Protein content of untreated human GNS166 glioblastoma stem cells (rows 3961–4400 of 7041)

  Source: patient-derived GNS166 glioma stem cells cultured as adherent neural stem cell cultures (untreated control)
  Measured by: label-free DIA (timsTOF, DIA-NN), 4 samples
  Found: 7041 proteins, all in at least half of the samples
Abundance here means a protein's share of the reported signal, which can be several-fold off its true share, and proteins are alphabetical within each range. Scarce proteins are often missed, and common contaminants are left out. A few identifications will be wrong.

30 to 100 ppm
  AAGAB – Alpha- and gamma-adaptin-binding protein p34
  ABHD17B – Alpha/beta hydrolase domain-containing protein 17B
  ACOT2 – Acyl-coenzyme A thioesterase 2, mitochondrial
  ACP6 – Lysophosphatidic acid phosphatase type 6
  ACY1 – Aminoacylase-1
  AGFG1 – Arf-GAP domain and FG repeat-containing protein 1
  AGPAT3 – 1-acyl-sn-glycerol-3-phosphate acyltransferase gamma
  AGPAT5 – 1-acyl-sn-glycerol-3-phosphate acyltransferase epsilon
  AGTPBP1 – Cytosolic carboxypeptidase 1
  ALG9 – Alpha-1,2-mannosyltransferase ALG9
  ANK1 – Ankyrin-1
  ANKRD52 – Serine/threonine-protein phosphatase 6 regulatory ankyrin repeat subunit C
  ANO6 – Anoctamin-6
  ANO8 – Anoctamin-8
  APOOL – MICOS complex subunit MIC27
  ARHGEF18 – Rho guanine nucleotide exchange factor 18
  ARID2 – AT-rich interactive domain-containing protein 2
  ARID5B – AT-rich interactive domain-containing protein 5B
  ARL6 – ADP-ribosylation factor-like protein 6
  ARMC10 – Armadillo repeat-containing protein 10
  ARMCX2 – Armadillo repeat-containing X-linked protein 2
  ARMH3 – Armadillo-like helical domain-containing protein 3
  ARMT1 – Damage-control phosphatase ARMT1
  ARSA – Arylsulfatase A
  ATAD3B – ATPase family AAA domain-containing protein 3B
  ATL2 – Atlastin-2
  ATP11C – Phospholipid-transporting ATPase IG
  ATP13A3 – Polyamine-transporting ATPase 13A3
  ATP5F1E/ATP5F1EP2 – ATP synthase F(1) complex subunit epsilon, mitochondrial
  ATP6V1F – V-type proton ATPase subunit F
  ATP9A – Probable phospholipid-transporting ATPase IIA
  ATRX – Transcriptional regulator ATRX
  AUNIP – Aurora kinase A- and ninein-interacting protein
  B4GALNT1 – Beta-1,4 N-acetylgalactosaminyltransferase 1
  BPTF – Nucleosome-remodeling factor subunit BPTF
  BSDC1 – BSD domain-containing protein 1
  C1orf122 – Uncharacterized protein C1orf122
  C2CD5 – C2 domain-containing protein 5
  CASC3 – Protein CASC3
  CCDC25 – Coiled-coil domain-containing protein 25
  CCDC43 – Coiled-coil domain-containing protein 43
  CCNB2 – G2/mitotic-specific cyclin-B2
  CD2BP2 – CD2 antigen cytoplasmic tail-binding protein 2
  CDC37L1 – Hsp90 co-chaperone Cdc37-like 1
  CDC42EP4 – Cdc42 effector protein 4
  CDCA8 – Borealin
  CDK12 – Cyclin-dependent kinase 12
  CDK16 – Cyclin-dependent kinase 16
  CDK9 – Cyclin-dependent kinase 9
  CEBPB – CCAAT/enhancer-binding protein beta
  CENPF – Centromere protein F
  CENPN – Centromere protein N
  CEP131 – Centrosomal protein of 131 kDa
  CEP350 – Centrosome-associated protein 350
  CHML – Rab proteins geranylgeranyltransferase component A 2
  CHMP4C – Charged multivesicular body protein 4c
  CHST14 – Carbohydrate sulfotransferase 14
  CLK4 – Dual specificity protein kinase CLK4
  CLN5 – Bis(monoacylglycero)phosphate synthase CLN5
  CLP1 – Polyribonucleotide 5'-hydroxyl-kinase Clp1
  CLU – Clusterin
  CNOT3 – CCR4-NOT transcription complex subunit 3
  COG2 – Conserved oligomeric Golgi complex subunit 2
  COG5 – Conserved oligomeric Golgi complex subunit 5
  COL18A1 – Collagen alpha-1(XVIII) chain
  COL4A1 – Collagen alpha-1(IV) chain
  COMMD2 – COMM domain-containing protein 2
  COMTD1 – Catechol O-methyltransferase domain-containing protein 1
  COX7A2L – Cytochrome c oxidase subunit 7A2-like, mitochondrial
  CPA4 – Carboxypeptidase A4
  CPPED1 – Serine/threonine-protein phosphatase CPPED1
  CPTP – Ceramide-1-phosphate transfer protein
  CRBN – Protein cereblon
  CRIPT – Cysteine-rich PDZ-binding protein
  CRYBG1 – Beta/gamma crystallin domain-containing protein 1
  CRYBG3 – Very large A-kinase anchor protein
  CSNK1D – Casein kinase I isoform delta
  CSTB – Cystatin-B
  CTIF – CBP80/20-dependent translation initiation factor
  CWC25 – Pre-mRNA-splicing factor CWC25 homolog
  CYB5R4 – Cytochrome b5 reductase 4
  CYLD – Ubiquitin carboxyl-terminal hydrolase CYLD
  CYP2U1 – Cytochrome P450 2U1
  DAXX – Death domain-associated protein 6
  DCPS – m7GpppX diphosphatase
  DDB2 – DNA damage-binding protein 2
  DDRGK1 – DDRGK domain-containing protein 1
  DENND2B – DENN domain-containing protein 2B
  DERPC – Decreased expression in renal and prostate cancer protein
  DGKA – Diacylglycerol kinase alpha
  DHODH – Dihydroorotate dehydrogenase (quinone), mitochondrial
  DHRS13 – Dehydrogenase/reductase SDR family member 13
  DHX33 – ATP-dependent RNA helicase DHX33
  DHX35 – Probable ATP-dependent RNA helicase DHX35
  DIPK1A – Divergent protein kinase domain 1A
  DMD – Dystrophin
  DNAJB2 – DnaJ homolog subfamily B member 2
  DNAJB6 – DnaJ homolog subfamily B member 6
  DNAJC16 – DnaJ homolog subfamily C member 16
  DNTTIP2 – Deoxynucleotidyltransferase terminal-interacting protein 2
  DOHH – Deoxyhypusine hydroxylase
  DOP1B – Protein DOP1B
  DTX3L – E3 ubiquitin-protein ligase DTX3L
  DUS2 – tRNA-dihydrouridine(20) synthase [NAD(P)+]-like
  EARS2 – Nondiscriminating glutamyl-tRNA synthetase EARS2, mitochondrial
  ECT2 – Protein ECT2
  EIF1 – Eukaryotic translation initiation factor 1
  ELP2 – Elongator complex protein 2
  ELP5 – Elongator complex protein 5
  EMC6 – ER membrane protein complex subunit 6
  EMP3 – Epithelial membrane protein 3
  ENC1 – Ectoderm-neural cortex protein 1
  ENTPD6 – Ectonucleoside triphosphate diphosphohydrolase 6
  EP400 – E1A-binding protein p400
  EPB41 – Protein 4.1
  EPHX4 – Epoxide hydrolase 4
  EPM2AIP1 – EPM2A-interacting protein 1
  ERC1 – ELKS/Rab6-interacting/CAST family member 1
  ERCC4 – DNA repair endonuclease XPF
  EXOSC3 – Exosome complex component RRP40
  F11R – Junctional adhesion molecule A
  FAM111B – Serine protease FAM111B
  FARP1 – FERM, ARHGEF and pleckstrin domain-containing protein 1
  FARS2 – Phenylalanine--tRNA ligase, mitochondrial
  FBXO3 – F-box only protein 3
  FDXR – NADPH:adrenodoxin oxidoreductase, mitochondrial
  FITM2 – Acyl-coenzyme A diphosphatase FITM2
  FMNL2 – Formin-like protein 2
  FNBP1 – Formin-binding protein 1
  FNBP1L – Formin-binding protein 1-like
  FPGT – Fucose-1-phosphate guanylyltransferase
  FRMD5 – FERM domain-containing protein 5
  FRMD6 – FERM domain-containing protein 6
  FTH1 – Ferritin heavy chain
  GALNT1 – Polypeptide N-acetylgalactosaminyltransferase 1
  GBA2 – Non-lysosomal glucosylceramidase
  GBP1 – Guanylate-binding protein 1
  GCFC2 – Intron Large complex component GCFC2
  GCSH – Glycine cleavage system H protein, mitochondrial
  GDAP2 – Ganglioside-induced differentiation-associated protein 2
  GDE1 – Glycerophosphodiester phosphodiesterase 1
  GFM2 – Ribosome-releasing factor 2, mitochondrial
  GINS1 – DNA replication complex GINS protein PSF1
  GINS4 – DNA replication complex GINS protein SLD5
  GNB1L – Guanine nucleotide-binding protein subunit beta-like protein 1
  GNB3 – Guanine nucleotide-binding protein G(I)/G(S)/G(T) subunit beta-3
  GOLGA5 – Golgin subfamily A member 5
  GPN1 – GPN-loop GTPase 1
  GTF2B – Transcription initiation factor IIB
  GTF2E2 – Transcription initiation factor IIE subunit beta
  GTF3C3 – General transcription factor 3C polypeptide 3
  GXYLT1 – Glucoside xylosyltransferase 1
  HAGH – Hydroxyacylglutathione hydrolase, mitochondrial
  HEBP2 – Heme-binding protein 2
  HIP1R – Huntingtin-interacting protein 1-related protein
  HMGN4 – High mobility group nucleosome-binding domain-containing protein 4
  HOMER3 – Homer protein homolog 3
  HSD17B8 – (3R)-3-hydroxyacyl-CoA dehydrogenase
  HSF1 – Heat shock factor protein 1
  IBA57 – Iron-sulfur cluster assembly factor IBA57, mitochondrial
  IFT27 – Intraflagellar transport protein 27 homolog
  IMP4 – U3 small nucleolar ribonucleoprotein protein IMP4
  INO80E – INO80 complex subunit E
  INTS13 – Integrator complex subunit 13
  INTS5 – Integrator complex subunit 5
  INTS6 – Integrator complex subunit 6
  INTS7 – Integrator complex subunit 7
  IPO11 – Importin-11
  IQSEC1 – IQ motif and SEC7 domain-containing protein 1
  IRF2 – Interferon regulatory factor 2
  IRF2BP1 – Interferon regulatory factor 2-binding protein 1
  ITPRID2 – Protein ITPRID2
  JAK1 – Tyrosine-protein kinase JAK1
  JUND – Transcription factor JunD
  KANK2 – KN motif and ankyrin repeat domain-containing protein 2
  KBTBD2 – Kelch repeat and BTB domain-containing protein 2
  KCMF1 – E3 ubiquitin-protein ligase KCMF1
  KCTD12 – BTB/POZ domain-containing protein KCTD12
  KDELR1 – ER lumen protein-retaining receptor 1
  KGD4 – Alpha-ketoglutarate dehydrogenase component 4
  KIF18B – Kinesin-like protein KIF18B
  KIF3A – Kinesin-like protein KIF3A
  KIF5C – Kinesin heavy chain isoform 5C
  KIN – DNA/RNA-binding protein KIN17
  KLHL11 – Kelch-like protein 11
  KYAT1 – Kynurenine--oxoglutarate transaminase 1
  L2HGDH – L-2-hydroxyglutarate dehydrogenase, mitochondrial
  LAMA5 – Laminin subunit alpha-5
  LAMTOR5 – Ragulator complex protein LAMTOR5
  LARP1B – La-related protein 1B
  LAYN – Layilin
  LCMT2 – tRNA wybutosine-synthesizing protein 4
  LIG4 – DNA ligase 4
  LIMCH1 – LIM and calponin homology domains-containing protein 1
  LONP2 – Lon protease homolog 2, peroxisomal
  LRCH2 – Leucine-rich repeat and calponin homology domain-containing protein 2
  LSM12 – Protein LSM12
  LSM14A – Protein LSM14 homolog A
  LYRM2 – LYR motif-containing protein 2
  LZIC – Protein LZIC
  MACO1 – Macoilin
  MAP2K1 – Dual specificity mitogen-activated protein kinase kinase 1
  MAP3K20 – Mitogen-activated protein kinase kinase kinase 20
  MAP4K4 – Mitogen-activated protein kinase kinase kinase kinase 4
  MAPRE2 – Microtubule-associated protein RP/EB family member 2
  MCUR1 – Mitochondrial calcium uniporter regulator 1
  MDP1 – Magnesium-dependent phosphatase 1
  MED18 – Mediator of RNA polymerase II transcription subunit 18
  MED24 – Mediator of RNA polymerase II transcription subunit 24
  MEN1 – Menin
  METTL14 – N(6)-adenosine-methyltransferase non-catalytic subunit METTL14
  METTL15 – 12S rRNA N(4)-cytidine methyltransferase METTL15
  METTL16 – RNA N(6)-adenosine-methyltransferase METTL16
  MICAL1 – [F-actin]-monooxygenase MICAL1
  MLH1 – DNA mismatch repair protein Mlh1
  MMTAG2 – Multiple myeloma tumor-associated protein 2
  MOB3A – MOB kinase activator 3A
  MON1B – Vacuolar fusion protein MON1 homolog B
  MORC3 – MORC family CW-type zinc finger protein 3
  MPDZ – Multiple PDZ domain protein
  MPG – DNA-3-methyladenine glycosylase
  MRPL43 – Large ribosomal subunit protein mL43
  MRPL48 – Large ribosomal subunit protein mL48
  MRPS14 – Small ribosomal subunit protein uS14m
  MRPS21 – Small ribosomal subunit protein bS21m
  MRPS28 – Small ribosomal subunit protein bS1m
  MRPS35 – Small ribosomal subunit protein mS35
  MT-ND1 – NADH-ubiquinone oxidoreductase chain 1
  MTA3 – Metastasis-associated protein MTA3
  MTMR14 – Phosphatidylinositol-3,5-bisphosphate 3-phosphatase MTMR14
  MTMR2 – Phosphatidylinositol-3,5-bisphosphate 3-phosphatase MTMR2
  MTO1 – 5-taurinomethyluridine-[tRNA] synthase subunit MTO1, mitochondrial
  MTPAP – Poly(A) RNA polymerase, mitochondrial
  MTX3 – Metaxin-3
  MYLK – Myosin light chain kinase, smooth muscle
  NAA40 – N-alpha-acetyltransferase 40
  NDE1 – Nuclear distribution protein nudE homolog 1
  NDUFA11 – NADH dehydrogenase [ubiquinone] 1 alpha subcomplex subunit 11
  NDUFAF2 – NADH dehydrogenase [ubiquinone] 1 alpha subcomplex assembly factor 2
  NDUFB7 – NADH dehydrogenase [ubiquinone] 1 beta subcomplex subunit 7
  NECTIN2 – Nectin-2
  NFKBIB – NF-kappa-B inhibitor beta
  NFXL1 – NF-X1-type zinc finger protein NFXL1
  NFYC – Nuclear transcription factor Y subunit gamma
  NGLY1 – Peptide-N(4)-(N-acetyl-beta-glucosaminyl)asparagine amidase
  NMI – N-myc-interactor
  NOB1 – RNA-binding protein NOB1
  NOP53 – Ribosome biogenesis protein NOP53
  NRCAM – Neuronal cell adhesion molecule
  NRF1 – Nuclear respiratory factor 1
  NT5C – 5'(3')-deoxyribonucleotidase, cytosolic type
  NTM – Neurotrimin
  NUDT4B – Diphosphoinositol polyphosphate phosphohydrolase NUDT4B
  OBSL1 – Obscurin-like protein 1
  ODR4 – Protein odr-4 homolog
  OPTN – Optineurin
  ORC2 – Origin recognition complex subunit 2
  OS9 – Protein OS-9
  OSBPL5 – Oxysterol-binding protein-related protein 5
  OSTM1 – Osteopetrosis-associated transmembrane protein 1
  OXA1L – Mitochondrial inner membrane protein OXA1L
  PALS1 – Protein PALS1
  PAM – Peptidyl-glycine alpha-amidating monooxygenase
  PARG – Poly(ADP-ribose) glycohydrolase
  PARP16 – Protein mono-ADP-ribosyltransferase PARP16
  PARP9 – Protein mono-ADP-ribosyltransferase PARP9
  PCDHGC3 – Protocadherin gamma-C3
  PCTP – Phosphatidylcholine transfer protein
  PDLIM2 – PDZ and LIM domain protein 2
  PDPK1 – 3-phosphoinositide-dependent protein kinase 1
  PEF1 – Peflin
  PEX5 – Peroxisomal targeting signal 1 receptor
  PFDN4 – Prefoldin subunit 4
  PGGT1B – Geranylgeranyl transferase type-1 subunit beta
  PHC3 – Polyhomeotic-like protein 3
  PHKA2 – Phosphorylase b kinase regulatory subunit alpha, liver isoform
  PHKB – Phosphorylase b kinase regulatory subunit beta
  PHLDB2 – Pleckstrin homology-like domain family B member 2
  PHPT1 – 14 kDa phosphohistidine phosphatase
  PHRF1 – PHD and RING finger domain-containing protein 1
  PIEZO1 – Piezo-type mechanosensitive ion channel component 1
  PIGO – GPI ethanolamine phosphate transferase 3, catalytic subunit
  PIK3R2 – Phosphatidylinositol 3-kinase regulatory subunit beta
  PLEKHA5 – Pleckstrin homology domain-containing family A member 5
  PLK1 – Serine/threonine-protein kinase PLK1
  PLSCR1 – Phospholipid scramblase 1
  PMM2 – Phosphomannomutase 2
  PNPLA6 – Patatin-like phospholipase domain-containing protein 6
  POLR3B – DNA-directed RNA polymerase III subunit RPC2
  POLR3F – DNA-directed RNA polymerase III subunit RPC6
  PPIE – Peptidyl-prolyl cis-trans isomerase E
  PPM1A – Protein phosphatase 1A
  PPP1R13L – RelA-associated inhibitor
  PPP3CB – Serine/threonine-protein phosphatase 2B catalytic subunit beta isoform
  PREPL – Prolyl endopeptidase-like
  PTAR1 – Protein prenyltransferase alpha subunit repeat-containing protein 1
  PTPRE – Receptor-type tyrosine-protein phosphatase epsilon
  PXK – PX domain-containing protein kinase-like protein
  Q6ZSR9 – Uncharacterized protein FLJ45252
  RAB31 – Ras-related protein Rab-31
  RABEPK – Rab9 effector protein with kelch motifs
  RAD1 – Cell cycle checkpoint protein RAD1
  RARS2 – Probable arginine--tRNA ligase, mitochondrial
  RASA4 – Ras GTPase-activating protein 4
  RBM34 – RNA-binding protein 34
  RBM38 – RNA-binding protein 38
  RBM5 – RNA-binding protein 5
  RBMS1 – RNA-binding motif, single-stranded-interacting protein 1
  RCOR1 – REST corepressor 1
  RETREG2 – Reticulophagy regulator 2
  REXO4 – RNA exonuclease 4
  RFX2 – DNA-binding protein RFX2
  RIC1 – Guanine nucleotide exchange factor subunit RIC1
  RILPL1 – RILP-like protein 1
  RINT1 – RAD50-interacting protein 1
  RIPOR1 – Rho family-interacting cell polarization regulator 1
  RNF2 – E3 ubiquitin-protein ligase RING2
  RNF40 – E3 ubiquitin-protein ligase BRE1B
  ROCK1 – Rho-associated protein kinase 1
  RPP40 – Ribonuclease P protein subunit p40
  RPRD2 – Regulation of nuclear pre-mRNA domain-containing protein 2
  RPS6KA4 – Ribosomal protein S6 kinase alpha-4
  RRAS2 – Ras-related protein R-Ras2
  RTTN – Rotatin
  RUNX1 – Runt-related transcription factor 1
  S100A8 – Protein S100-A8
  S100A9 – Protein S100-A9
  SAMD4A – Protein Smaug homolog 1
  SARS2 – Serine--tRNA ligase, mitochondrial
  SCPEP1 – Retinoid-inducible serine carboxypeptidase
  SDK1 – Protein sidekick-1
  SEC14L2 – SEC14-like protein 2
  SEC62 – Translocation protein SEC62
  SELENOH – Selenoprotein H
  SEPSECS – O-phosphoseryl-tRNA(Sec) selenium transferase
  SERPINE1 – Plasminogen activator inhibitor 1
  SFT2D3 – Vesicle transport protein SFT2C
  SFXN2 – Sideroflexin-2
  SHROOM2 – Protein Shroom2
  SIK2 – Serine/threonine-protein kinase SIK2
  SIPA1L3 – Signal-induced proliferation-associated 1-like protein 3
  SIRT2 – NAD-dependent protein deacetylase sirtuin-2
  SKA3 – Spindle and kinetochore-associated protein 3
  SLC1A3 – Excitatory amino acid transporter 1
  SLC25A30 – Kidney mitochondrial carrier protein 1
  SLC31A1 – High affinity copper uptake protein 1
  SLC35E1 – Solute carrier family 35 member E1
  SLC38A10 – Solute carrier family 38 member 10
  SLC4A11 – Solute carrier family 4 member 11
  SMARCAD1 – SWI/SNF-related matrix-associated actin-dependent regulator of chromatin subfamily A containing DEAD/H box 1
  SMC5 – Structural maintenance of chromosomes protein 5
  SMIM20 – Small integral membrane protein 20
  SNAPIN – SNARE-associated protein Snapin
  SNX24 – Sorting nexin-24
  SNX27 – Sorting nexin-27
  SPC24 – Kinetochore protein Spc24
  SPECC1 – Cytospin-B
  SPG21 – Maspardin
  SPINT1 – Kunitz-type protease inhibitor 1
  SPRYD7 – SPRY domain-containing protein 7
  SPTLC2 – Serine palmitoyltransferase 2
  SRFBP1 – Serum response factor-binding protein 1
  ST7 – Suppressor of tumorigenicity 7 protein
  STAM – Signal transducing adapter molecule 1
  STAM2 – Signal transducing adapter molecule 2
  STEEP1 – STING ER exit protein
  STK11IP – Serine/threonine-protein kinase 11-interacting protein
  STK17A – Serine/threonine-protein kinase 17A
  STK38L – Serine/threonine-protein kinase 38-like
  STRN3 – Striatin-3
  STX10 – Syntaxin-10
  STX18 – Syntaxin-18
  SYN1 – Synapsin-1
  SYNE1 – Nesprin-1
  SYNE3 – Nesprin-3
  SYNJ2 – Synaptojanin-2
  SYTL4 – Synaptotagmin-like protein 4
  TAF6 – Transcription initiation factor TFIID subunit 6
  TANC2 – Protein TANC2
  TARBP1 – tRNA (guanosine(18)-2'-O)-methyltransferase TARBP1
  TARS2 – Threonine--tRNA ligase, mitochondrial
  TBC1D17 – TBC1 domain family member 17
  TBC1D22A – TBC1 domain family member 22A
  TBC1D24 – TBC1 domain family member 24
  TBC1D25 – TBC1 domain family member 25
  TCIRG1 – V-type proton ATPase 116 kDa subunit a 3
  TGFB2 – Transforming growth factor beta-2 proprotein
  THOC1 – THO complex subunit 1
  TIMELESS – Protein timeless homolog
  TIMM17B – Mitochondrial import inner membrane translocase subunit Tim17-B
  TK2 – Thymidine kinase 2, mitochondrial
  TM9SF1 – Transmembrane 9 superfamily member 1
  TMEM120A – Transmembrane protein 120A
  TMEM163 – Transmembrane protein 163
  TMEM41B – Transmembrane protein 41B
  TMPPE – Transmembrane protein with metallophosphoesterase domain
  TNC – Tenascin
  TOM1L1 – TOM1-like protein 1
  TRAF6 – TNF receptor-associated factor 6
  TRAPPC1 – Trafficking protein particle complex subunit 1
  TRIM11 – E3 ubiquitin-protein ligase TRIM11
  TRIM21 – E3 ubiquitin-protein ligase TRIM21
  TRIP11 – Thyroid receptor-interacting protein 11
  TRMT2A – tRNA (uracil-5-)-methyltransferase homolog A
  TRMT5 – tRNA (guanine(37)-N(1))-methyltransferase
  TRUB2 – Pseudouridylate synthase TRUB2, mitochondrial
  TSC1 – Hamartin
  TSR2 – Pre-rRNA-processing protein TSR2 homolog
  TSSC4 – U5 small nuclear ribonucleoprotein TSSC4
  TTPAL – Alpha-tocopherol transfer protein-like
  TXNDC17 – Thioredoxin domain-containing protein 17
  UBL7 – Ubiquitin-like protein 7
  UBQLN4 – Ubiquilin-4
  UBR1 – E3 ubiquitin-protein ligase UBR1
  UGGT2 – UDP-glucose:glycoprotein glucosyltransferase 2
  USP16 – Ubiquitin carboxyl-terminal hydrolase 16
  USP33 – Ubiquitin carboxyl-terminal hydrolase 33
  UTP14A – U3 small nucleolar RNA-associated protein 14 homolog A
  VCAN – Versican core protein
  VLDLR – Very low-density lipoprotein receptor
  VPS37B – Vacuolar protein sorting-associated protein 37B
  VPS52 – Vacuolar protein sorting-associated protein 52 homolog
  VTI1A – Vesicle transport through interaction with t-SNAREs homolog 1A
  WDR18 – WD repeat-containing protein 18
  WDR48 – WD repeat-containing protein 48
  WNK3 – Serine/threonine-protein kinase WNK3
  WTAP – Pre-mRNA-splicing regulator WTAP
  YEATS4 – YEATS domain-containing protein 4
  YIF1A – Protein YIF1A
  ZDHHC13 – Palmitoyltransferase ZDHHC13
  ZFYVE1 – Zinc finger FYVE domain-containing protein 1
  ZMIZ1 – Zinc finger MIZ domain-containing protein 1
  ZNF24 – Zinc finger protein 24
  ZNF451 – E3 SUMO-protein ligase ZNF451
  ZNF593 – Zinc finger protein 593
  ZNF629 – Zinc finger protein 629
  ZNF787 – Zinc finger protein 787
  ZNFX1 – NFX1-type zinc finger-containing protein 1
  ZNG1B – Zinc-regulated GTPase metalloprotein activator 1B
  ZNRD2 – Protein ZNRD2